# UHRF1 (E3 ubiquitin-protein ligase UHRF1) in Bos taurus

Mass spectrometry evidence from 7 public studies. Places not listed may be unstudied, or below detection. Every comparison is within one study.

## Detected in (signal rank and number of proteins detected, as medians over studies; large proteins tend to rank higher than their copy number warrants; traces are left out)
  8-12 cell embryo	rank 53 of 1600 (1 study)
  4-6 cell embryo	rank 74 of 1600 (1 study)
  embryo	rank 90 of 1700 (1 study)
  blastocyst	rank 420 of 2200 (2 studies, 230 to 620)
  oocytes	rank 370 of 840 (1 study)
  MDBK cells	rank 1500 of 3100 (1 study)
  MDBK cells (Bos taurus with Caprine alphaherpesvirus 1)	rank 1700 of 3100 (1 study)
  myoblasts	rank 3000 of 4800 (1 study)

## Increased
  pokeweed mitogen (48 h) vs unstimulated, in BNP immune deviant cows — peripheral blood lymphocytes of cows whose calves had bovine neonatal pancytopenia (immune deviant phenotype) — 12x (n=2)

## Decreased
  conventional differentiation medium vs undifferentiated myoblasts in myoblast medium — primary bovine myoblast lines derived from skeletal muscle and expanded in culture — 3.1x (n=2)